Qng1, Queuosine 5'-phosphate N-glycosylase/hydrolase in Rattus norvegicus

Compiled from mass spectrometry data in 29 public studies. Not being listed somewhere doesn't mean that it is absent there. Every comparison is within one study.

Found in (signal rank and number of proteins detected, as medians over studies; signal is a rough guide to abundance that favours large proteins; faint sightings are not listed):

* lung  no. 1800 of 7600 (2 studies, 1500 to 2000)
* urine  no. 920 of 1900 (1 study)
* RCS cells  no. 1500 of 3400 (1 study)
* kidney  no. 2300 of 7300 (3 studies, 1400 to 3000)
* INS-1E cells  no. 2800 of 10000 (1 study)
* PC12 cells  no. 1700 of 3900 (1 study)
* NR8383 cells  no. 2300 of 6000 (1 study)
* testis  no. 2000 of 4400 (2 studies, 1800 to 2200)
* spinal cord  no. 2600 of 6700 (2 studies, 1000 to 4200)
* heart  no. 2200 of 4500 (4 studies, 1600 to 4400)
* cerebellar white matter  no. 2300 of 4900 (1 study)
* liver  no. 2100 of 3900 (4 studies, 1500 to 3200)
* skeletal muscle  no. 2200 of 3400 (1 study)
* trigeminal ganglion  no. 2700 of 4800 (1 study)
* nucleus accumbens  no. 2700 of 4600 (1 study)
* frontal cortex  no. 3000 of 5800 (2 studies, 2900 to 3200)
* medial prefrontal cortex  no. 2700 of 4500 (1 study)
* cerebellum molecular layer  no. 3100 of 5100 (1 study)
* heart left ventricle  no. 2700 of 3900 (1 study)
* bone marrow mesenchymal stromal cells  no. 3800 of 7300 (1 study)
* INS-1 cells  no. 3100 of 4600 (1 study)
* cultured neuronal cells  no. 3700 of 6300 (1 study)
* hippocampus  no. 4200 of 8000 (3 studies, 2300 to 4400)
* kidney tubules  no. 4100 of 5900 (1 study)

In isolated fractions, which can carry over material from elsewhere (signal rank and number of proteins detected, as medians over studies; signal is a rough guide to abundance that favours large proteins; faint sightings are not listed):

* INS-1E cells, cytoplasm  no. 1300 of 6800 (1 study)

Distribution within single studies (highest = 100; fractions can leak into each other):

* kidney 100, testis 63, lung 48, skeletal muscle 37
* fractions of INS-1E cells: cytoplasm 100, whole 33, nucleus 2, membranes 2

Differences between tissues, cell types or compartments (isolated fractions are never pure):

* Rattus norvegicus INS-1E cells | cytoplasm vs total lysate | 2.3-fold higher (n=3)
* Rattus norvegicus INS-1E cells | membrane fraction vs total lysate | 23-fold lower (n=3)
* Rattus norvegicus INS-1E cells | nucleus vs total lysate | 18-fold lower (n=3)
* Rattus norvegicus | lung vs kidney | 2.2-fold lower (n=4)
* Rattus norvegicus | leg muscle vs kidney | 2.5-fold lower (n=4)
* Rattus norvegicus | testis vs kidney | 1.5-fold lower (n=4)